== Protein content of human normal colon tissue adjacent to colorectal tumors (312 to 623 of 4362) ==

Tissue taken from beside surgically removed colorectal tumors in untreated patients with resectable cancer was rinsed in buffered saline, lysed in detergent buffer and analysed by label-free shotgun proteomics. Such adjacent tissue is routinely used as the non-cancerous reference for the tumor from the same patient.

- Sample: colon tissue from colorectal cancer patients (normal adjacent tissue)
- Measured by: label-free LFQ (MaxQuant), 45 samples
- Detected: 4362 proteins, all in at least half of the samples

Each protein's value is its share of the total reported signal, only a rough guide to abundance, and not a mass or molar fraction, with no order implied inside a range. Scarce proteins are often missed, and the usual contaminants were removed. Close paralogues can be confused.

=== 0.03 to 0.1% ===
- A1BG, Alpha-1B-glycoprotein [P04217]
- ABHD14B, Putative protein-lysine deacylase ABHD14B [Q96IU4]
- ABRACL, Costars family protein ABRACL [Q9P1F3]
- ACAA2, 3-ketoacyl-CoA thiolase, mitochondrial [P42765]
- ACADVL, Very long-chain specific acyl-CoA dehydrogenase, mitochondrial [P49748]
- ACAT1, Acetyl-CoA acetyltransferase, mitochondrial [P24752]
- ACO1, Cytoplasmic aconitate hydratase [P21399]
- ACTR3, Actin-related protein 3 [P61158]
- ADH5, Alcohol dehydrogenase class-3 [P11766]
- AGR3, Anterior gradient protein 3 [Q8TD06]
- AHCY, Adenosylhomocysteinase [P23526]
- AIFM1, Apoptosis-inducing factor 1, mitochondrial [O95831]
- AK2, Adenylate kinase 2, mitochondrial [P54819]
- AKAP9, A-kinase anchor protein 9 [Q99996]
- AKR1A1, Aldo-keto reductase family 1 member A1 [P14550]
- AKR1B1, Aldo-keto reductase family 1 member B1 [P15121]
- AKR7A2, Aflatoxin B1 aldehyde reductase member 2 [O43488]
- ANXA11, Annexin A11 [P50995]
- APCS, Serum amyloid P-component [P02743]
- ARF4, ADP-ribosylation factor 4 [P18085]
- ARF5, ADP-ribosylation factor 5 [P84085]
- ARPC2, Actin-related protein 2/3 complex subunit 2 [O15144]
- ARPC3, Actin-related protein 2/3 complex subunit 3 [O15145]
- ARPC5, Actin-related protein 2/3 complex subunit 5 [O15511]
- ASAH1, Acid ceramidase [Q13510]
- ATP2A2, Sarcoplasmic/endoplasmic reticulum calcium ATPase 2 [P16615]
- ATP5F1C, ATP synthase F(1) complex subunit gamma, mitochondrial [P36542]
- ATP5ME, ATP synthase F(0) complex subunit e, mitochondrial [P56385]
- ATP5MF, ATP synthase F(0) complex subunit f, mitochondrial [P56134]
- ATP5PF, ATP synthase peripheral stalk subunit F6, mitochondrial [P18859]
- ATP5PO, ATP synthase peripheral stalk subunit OSCP, mitochondrial [P48047]
- ATP6V1B2, V-type proton ATPase subunit B, brain isoform [P21281]
- BCAP31, B-cell receptor-associated protein 31 [P51572]
- BGN, Biglycan [P21810]
- C1QBP, Complement component 1 Q subcomponent-binding protein, mitochondrial [Q07021]
- C4A, Complement C4-A [P0C0L4]
- CALD1, Caldesmon [Q05682]
- CAPG, Macrophage-capping protein [P40121]
- CAPN1, Calpain-1 catalytic subunit [P07384]
- CAPNS1, Calpain small subunit 1 [P04632]
- CAPZA1, F-actin-capping protein subunit alpha-1 [P52907]
- CAPZA2, F-actin-capping protein subunit alpha-2 [P47755]
- CAPZB, F-actin-capping protein subunit beta [P47756]
- CAT, Catalase [P04040]
- CAVIN1, Caveolae-associated protein 1 [Q6NZI2]
- CBR1, Carbonyl reductase [NADPH] 1 [P16152]
- CCT2, T-complex protein 1 subunit beta [P78371]
- CCT4, T-complex protein 1 subunit delta [P50991]
- CCT6A, T-complex protein 1 subunit zeta [P40227]
- CCT8, T-complex protein 1 subunit theta [P50990]
- CD63, CD63 antigen [P08962]
- CD9, CD9 antigen [P21926]
- CDC23, Cell division cycle protein 23 homolog [Q9UJX2]
- CDC37, Hsp90 co-chaperone Cdc37 [Q16543]
- CES2, Cocaine esterase [O00748]
- CHGA, Chromogranin-A [P10645]
- CHMP4A, Charged multivesicular body protein 4a [Q9BY43]
- CLC, Galectin-10 [Q05315]
- CLIP2, CAP-Gly domain-containing linker protein 2 [Q9UDT6]
- CMBL, Carboxymethylenebutenolidase homolog [Q96DG6]
- CMPK1, UMP-CMP kinase [P30085]
- CNDP2, Cytosolic non-specific dipeptidase [Q96KP4]
- CNN1, Calponin-1 [P51911]
- COL3A1, Collagen alpha-1(III) chain [P02461]
- CORO1B, Coronin-1B [Q9BR76]
- CORO1C, Coronin-1C [Q9ULV4]
- COX6A1, Cytochrome c oxidase subunit 6A1, mitochondrial [P12074]
- CP, Ceruloplasmin [P00450]
- CPA3, Mast cell carboxypeptidase A [P15088]
- CRYAB, Alpha-crystallin B chain [P02511]
- CTNNA1, Catenin alpha-1 [P35221]
- CTNNB1, Catenin beta-1 [P35222]
- CTSB, Cathepsin B [P07858]
- CTSS, Cathepsin S [P25774]
- CTSZ, Cathepsin Z [Q9UBR2]
- CYB5B, Cytochrome b5 type B [O43169]
- CYB5R3, NADH-cytochrome b5 reductase 3 [P00387]
- DDAH1, N(G),N(G)-dimethylarginine dimethylaminohydrolase 1 [O94760]
- DDOST, Dolichyl-diphosphooligosaccharide--protein glycosyltransferase 48 kDa subunit [P39656]
- DDT/DDTL, D-dopachrome decarboxylase [P30046]
- DDX17, Probable ATP-dependent RNA helicase DDX17 [Q92841]
- DDX39B, Spliceosome RNA helicase DDX39B [Q13838]
- DECR1, 2,4-dienoyl-CoA reductase [(3E)-enoyl-CoA-producing], mitochondrial [Q16698]
- DLD, Dihydrolipoyl dehydrogenase, mitochondrial [P09622]
- DLST, Dihydrolipoyllysine-residue succinyltransferase component of 2-oxoglutarate dehydrogenase complex, mitochondrial [P36957]
- DNM2, Dynamin-2 [P50570]
- DPP7, Dipeptidyl peptidase 2 [Q9UHL4]
- DPYSL2, Dihydropyrimidinase-related protein 2 [Q16555]
- DPYSL3, Dihydropyrimidinase-related protein 3 [Q14195]
- DSP, Desmoplakin [P15924]
- DYNC1H1, Cytoplasmic dynein 1 heavy chain 1 [Q14204]
- EBP, 3-beta-hydroxysteroid-Delta(8),Delta(7)-isomerase [Q15125]
- ECH1, Delta(3,5)-Delta(2,4)-dienoyl-CoA isomerase, mitochondrial [Q13011]
- ECHS1, Enoyl-CoA hydratase, mitochondrial [P30084]
- ECI1, Enoyl-CoA delta isomerase 1, mitochondrial [P42126]
- EEF1B2, Elongation factor 1-beta [P24534]
- EEF1D, Elongation factor 1-delta [P29692]
- EIF4A1, Eukaryotic initiation factor 4A-I [P60842]
- EMILIN1, EMILIN-1 [Q9Y6C2]
- ENO2, Gamma-enolase [P09104]
- EPHX1, Epoxide hydrolase 1 [P07099]
- EPPK1, Epiplakin [P58107]
- EPX, Eosinophil peroxidase [P11678]
- ERGIC1, Endoplasmic reticulum-Golgi intermediate compartment protein 1 [Q969X5]
- ERH, Enhancer of rudimentary homolog [P84090]
- ERP29, Endoplasmic reticulum resident protein 29 [P30040]
- ESD, S-formylglutathione hydrolase [P10768]
- ETFA, Electron transfer flavoprotein subunit alpha, mitochondrial [P13804]
- ETFB, Electron transfer flavoprotein subunit beta [P38117]
- EZR, Ezrin [P15311]
- F13A1, Coagulation factor XIII A chain [P00488]
- FAM162A, Protein FAM162A [Q96A26]
- FAM3D, Protein FAM3D [Q96BQ1]
- FKBP2, Peptidyl-prolyl cis-trans isomerase FKBP2 [P26885]
- FN1, Fibronectin [P02751]
- FTL, Ferritin light chain [P02792]
- FUCA1, Tissue alpha-L-fucosidase [P04066]
- GANAB, Neutral alpha-glucosidase AB [Q14697]
- GATD3, Glutamine amidotransferase-like class 1 domain-containing protein 3, mitochondrial [P0DPI2]
- GC, Vitamin D-binding protein [P02774]
- GFPT1, Glutamine--fructose-6-phosphate aminotransferase [isomerizing] 1 [Q06210]
- GLUD1/GLUD2, Glutamate dehydrogenase 1, mitochondrial [P00367]
- GMDS, GDP-mannose 4,6 dehydratase [O60547]
- GNAI2, Guanine nucleotide-binding protein G(i) subunit alpha-2 [P04899]
- GNG12, Guanine nucleotide-binding protein G(I)/G(S)/G(O) subunit gamma-12 [Q9UBI6]
- GOLGB1, Golgin subfamily B member 1 [Q14789]
- GOT1, Aspartate aminotransferase, cytoplasmic [P17174]
- GOT2, Aspartate aminotransferase, mitochondrial [P00505]
- GPX1, Glutathione peroxidase 1 [P07203]
- GRHPR, Glyoxylate reductase/hydroxypyruvate reductase [Q9UBQ7]
- GSR, Glutathione reductase, mitochondrial [P00390]
- GSTK1, Glutathione S-transferase kappa 1 [Q9Y2Q3]
- GSTO1, Glutathione S-transferase omega-1 [P78417]
- GYS1, Glycogen [starch] synthase, muscle [P13807]
- HADHB, Trifunctional enzyme subunit beta, mitochondrial [P55084]
- HINT1, Adenosine 5'-monophosphoramidase HINT1 [P49773]
- HMGB2, High mobility group protein B2 [P26583]
- HNRNPA0, Heterogeneous nuclear ribonucleoprotein A0 [Q13151]
- HNRNPL, Heterogeneous nuclear ribonucleoprotein L [P14866]
- HP1BP3, Heterochromatin protein 1-binding protein 3 [Q5SSJ5]
- IARS1, Isoleucine--tRNA ligase, cytoplasmic [P41252]
- IDE, Insulin-degrading enzyme [P14735]
- IGHG3, Immunoglobulin heavy constant gamma 3 [P01860]
- IGHG4, Immunoglobulin heavy constant gamma 4 [P01861]
- ILF2, Interleukin enhancer-binding factor 2 [Q12905]
- INF2, Inverted formin-2 [Q27J81]
- ITIH2, Inter-alpha-trypsin inhibitor heavy chain H2 [P19823]
- ITLN1, Intelectin-1 [Q8WWA0]
- JUP, Junction plakoglobin [P14923]
- KIF21A, Kinesin-like protein KIF21A [Q7Z4S6]
- KPNB1, Importin subunit beta-1 [Q14974]
- KTN1, Kinectin [Q86UP2]
- LASP1, LIM and SH3 domain protein 1 [Q14847]
- LCP1, Plastin-2 [P13796]
- LETM1, Mitochondrial proton/calcium exchanger protein [O95202]
- LMNB1, Lamin-B1 [P20700]
- LRBA, Lipopolysaccharide-responsive and beige-like anchor protein [P50851]
- MACROH2A1, Core histone macro-H2A.1 [O75367]
- MACROH2A2, Core histone macro-H2A.2 [Q9P0M6]
- MARCKS, Myristoylated alanine-rich C-kinase substrate [P29966]
- MFAP5, Microfibrillar-associated protein 5 [Q13361]
- MGST1, Microsomal glutathione S-transferase 1 [P10620]
- MRPL13, Large ribosomal subunit protein uL13m [Q9BYD1]
- MTOR, Serine/threonine-protein kinase mTOR [P42345]
- MYDGF, Myeloid-derived growth factor [Q969H8]
- MYLK, Myosin light chain kinase, smooth muscle [Q15746]
- MYO1A, Unconventional myosin-Ia [Q9UBC5]
- MYO1C, Unconventional myosin-Ic [O00159]
- MYO1D, Unconventional myosin-Id [O94832]
- MZB1, Marginal zone B- and B1-cell-specific protein [Q8WU39]
- NCKAP1, Nck-associated protein 1 [Q9Y2A7]
- NCL, Nucleolin [P19338]
- NDRG1, Protein NDRG1 [Q92597]
- NDRG2, Protein NDRG2 [Q9UN36]
- NDUFA2, NADH dehydrogenase [ubiquinone] 1 alpha subcomplex subunit 2 [O43678]
- NDUFS3, NADH dehydrogenase [ubiquinone] iron-sulfur protein 3, mitochondrial [O75489]
- NME1, Nucleoside diphosphate kinase A [P15531]
- NONO, Non-POU domain-containing octamer-binding protein [Q15233]
- NT5C3A, Cytosolic 5'-nucleotidase 3A [Q9H0P0]
- OGN, Mimecan [P20774]
- PCBP1, Poly(rC)-binding protein 1 [Q15365]
- PCBP2, Poly(rC)-binding protein 2 [Q15366]
- PCCB, Propionyl-CoA carboxylase beta chain, mitochondrial [P05166]
- PDCD4, Programmed cell death protein 4 [Q53EL6]
- PDGFRB, Platelet-derived growth factor receptor beta [P09619]
- PFAS, Phosphoribosylformylglycinamidine synthase [O15067]
- PFKM, ATP-dependent 6-phosphofructokinase, muscle type [P08237]
- PGD, 6-phosphogluconate dehydrogenase, decarboxylating [P52209]
- PGM1, Phosphoglucomutase-1 [P36871]
- PHB1, Prohibitin 1 [P35232]
- PITRM1, Presequence protease, mitochondrial [Q5JRX3]
- PLS1, Plastin-1 [Q14651]
- PNP, Purine nucleoside phosphorylase [P00491]
- PPP2R1A, Serine/threonine-protein phosphatase 2A 65 kDa regulatory subunit A alpha isoform [P30153]
- PRDX4, Peroxiredoxin-4 [Q13162]
- PRELP, Prolargin [P51888]
- PREP, Prolyl endopeptidase [P48147]
- PRG2, Bone marrow proteoglycan [P13727]
- PSAP, Prosaposin [P07602]
- PSMA5, Proteasome subunit alpha type-5 [P28066]
- PSMA6, Proteasome subunit alpha type-6 [P60900]
- PSMA7, Proteasome subunit alpha type-7 [O14818]
- PSME2, Proteasome activator complex subunit 2 [Q9UL46]
- PTBP1, Polypyrimidine tract-binding protein 1 [P26599]
- PTGES3, Prostaglandin E synthase 3 [Q15185]
- PTPN6, Tyrosine-protein phosphatase non-receptor type 6 [P29350]
- RAB10, Ras-related protein Rab-10 [P61026]
- RAB11FIP1, Rab11 family-interacting protein 1 [Q6WKZ4]
- RAB2A, Ras-related protein Rab-2A [P61019]
- RAB5C, Ras-related protein Rab-5C [P51148]
- RAB7A, Ras-related protein Rab-7a [P51149]
- RAC1/RAC3, Ras-related C3 botulinum toxin substrate 1 [P63000]
- RACK1, Small ribosomal subunit protein RACK1 [P63244]
- RARS1, Arginine--tRNA ligase, cytoplasmic [P54136]
- RBMX, RNA-binding motif protein, X chromosome [P38159]
- RHOA, Transforming protein RhoA [P61586]
- RNASE2, Non-secretory ribonuclease [P10153]
- RNF40, E3 ubiquitin-protein ligase BRE1B [O75150]
- RPL10, Large ribosomal subunit protein uL16 [P27635]
- RPL10A, Large ribosomal subunit protein uL1 [P62906]
- RPL11, Large ribosomal subunit protein uL5 [P62913]
- RPL12, Large ribosomal subunit protein uL11 [P30050]
- RPL13, Large ribosomal subunit protein eL13 [P26373]
- RPL13A, Large ribosomal subunit protein uL13 [P40429]
- RPL14, Large ribosomal subunit protein eL14 [P50914]
- RPL17, Large ribosomal subunit protein uL22 [P18621]
- RPL19, Large ribosomal subunit protein eL19 [P84098]
- RPL22, Large ribosomal subunit protein eL22 [P35268]
- RPL23, Large ribosomal subunit protein uL14 [P62829]
- RPL23A, Large ribosomal subunit protein uL23 [P62750]
- RPL24, Large ribosomal subunit protein eL24 [P83731]
- RPL26, Large ribosomal subunit protein uL24 [P61254]
- RPL27A, Large ribosomal subunit protein uL15 [P46776]
- RPL3, Large ribosomal subunit protein uL3 [P39023]
- RPL31, Large ribosomal subunit protein eL31 [P62899]
- RPL35, Large ribosomal subunit protein uL29 [P42766]
- RPL6, Large ribosomal subunit protein eL6 [Q02878]
- RPL7, Large ribosomal subunit protein uL30 [P18124]
- RPL8, Large ribosomal subunit protein uL2 [P62917]
- RPN2, Dolichyl-diphosphooligosaccharide--protein glycosyltransferase subunit 2 [P04844]
- RPS10/RPS10P5, Small ribosomal subunit protein eS10 [P46783]
- RPS11, Small ribosomal subunit protein uS17 [P62280]
- RPS12, Small ribosomal subunit protein eS12 [P25398]
- RPS15, Small ribosomal subunit protein uS19 [P62841]
- RPS16, Small ribosomal subunit protein uS9 [P62249]
- RPS17, Small ribosomal subunit protein eS17 [P08708]
- RPS2, Small ribosomal subunit protein uS5 [P15880]
- RPS20, Small ribosomal subunit protein uS10 [P60866]
- RPS23, Small ribosomal subunit protein uS12 [P62266]
- RPS26/RPS26P11, Small ribosomal subunit protein eS26 [P62854]
- RPS28, Small ribosomal subunit protein eS28 [P62857]
- RPS4X, Small ribosomal subunit protein eS4, X isoform [P62701]
- RPS6, Small ribosomal subunit protein eS6 [P62753]
- RPS7, Small ribosomal subunit protein eS7 [P62081]
- RPS8, Small ribosomal subunit protein eS8 [P62241]
- RPS9, Small ribosomal subunit protein uS4 [P46781]
- RRBP1, Ribosome-binding protein 1 [Q9P2E9]
- S100A8, Protein S100-A8 [P05109]
- S100A9, Protein S100-A9 [P06702]
- SAMHD1, Deoxynucleoside triphosphate triphosphohydrolase SAMHD1 [Q9Y3Z3]
- SART1, U4/U6.U5 tri-snRNP-associated protein 1 [O43290]
- SCAMP1, Secretory carrier-associated membrane protein 1 [O15126]
- SCP2, Sterol carrier protein 2 [P22307]
- SDHA, Succinate dehydrogenase [ubiquinone] flavoprotein subunit, mitochondrial [P31040]
- SEPTIN2, Septin-2 [Q15019]
- SEPTIN7, Septin-7 [Q16181]
- SERPINB6, Serpin B6 [P35237]
- SERPINC1, Antithrombin-III [P01008]
- SFPQ, Splicing factor, proline- and glutamine-rich [P23246]
- SLC25A11, Mitochondrial 2-oxoglutarate/malate carrier protein [Q02978]
- SLC25A24, Mitochondrial adenyl nucleotide antiporter SLC25A24 [Q6NUK1]
- SNRPG/SNRPGP15, Small nuclear ribonucleoprotein G [P62308]
- SPTB, Spectrin beta chain, erythrocytic [P11277]
- SPTBN1, Spectrin beta chain, non-erythrocytic 1 [Q01082]
- SRP72, Signal recognition particle subunit SRP72 [O76094]
- SRSF7, Serine/arginine-rich splicing factor 7 [Q16629]
- SSR4, Translocon-associated protein subunit delta [P51571]
- ST13/ST13P5/ST13P4, Hsc70-interacting protein [P50502]
- STIP1, Stress-induced-phosphoprotein 1 [P31948]
- SUB1, Activated RNA polymerase II transcriptional coactivator p15 [P53999]
- SUCLG1, Succinate--CoA ligase [ADP/GDP-forming] subunit alpha, mitochondrial [P53597]
- SYNE2, Nesprin-2 [Q8WXH0]
- TCP1, T-complex protein 1 subunit alpha [P17987]
- TECR, Very-long-chain enoyl-CoA reductase [Q9NZ01]
- TGFBI, Transforming growth factor-beta-induced protein ig-h3 [Q15582]
- TGM2, Protein-glutamine gamma-glutamyltransferase 2 [P21980]
- THY1, Thy-1 membrane glycoprotein [P04216]
- TLN1, Talin-1 [Q9Y490]
- TLN2, Talin-2 [Q9Y4G6]
- TM9SF2, Transmembrane 9 superfamily member 2 [Q99805]
- TMED10, Transmembrane emp24 domain-containing protein 10 [P49755]
- TMED2, Transmembrane emp24 domain-containing protein 2 [Q15363]
- TMT1A, Thiol S-methyltransferase TMT1A [Q9H8H3]
- TPP1, Tripeptidyl-peptidase 1 [O14773]
- TPT1, Translationally-controlled tumor protein [P13693]
- TUBA1A/TUBA3D/TUBA3C/…, Tubulin alpha-1A chain [Q71U36]
- TUBB6, Tubulin beta-6 chain [Q9BUF5]
- UBA1, Ubiquitin-like modifier-activating enzyme 1 [P22314]
- UBE2L3, Ubiquitin-conjugating enzyme E2 L3 [P68036]
- UBE2N/UBE2NL, Ubiquitin-conjugating enzyme E2 N [P61088]
- UQCR10, Cytochrome b-c1 complex subunit 9 [Q9UDW1]
- UQCRB, Cytochrome b-c1 complex subunit 7 [P14927]
- UQCRFS1/UQCRFS1P1, Cytochrome b-c1 complex subunit Rieske, mitochondrial [P47985]
- VAT1, Synaptic vesicle membrane protein VAT-1 homolog [Q99536]
- VDAC3, Non-selective voltage-gated ion channel VDAC3 [Q9Y277]
- VPS13C, Intermembrane lipid transfer protein VPS13C [Q709C8]
- VTN, Vitronectin [P04004]
- VWA5B2, von Willebrand factor A domain-containing protein 5B2 [Q8N398]
- XRCC5, X-ray repair cross-complementing protein 5 [P13010]
- XRCC6, X-ray repair cross-complementing protein 6 [P12956]
- YBX1, Y-box-binding protein 1 [P67809]
- YWHAH, 14-3-3 protein eta [Q04917]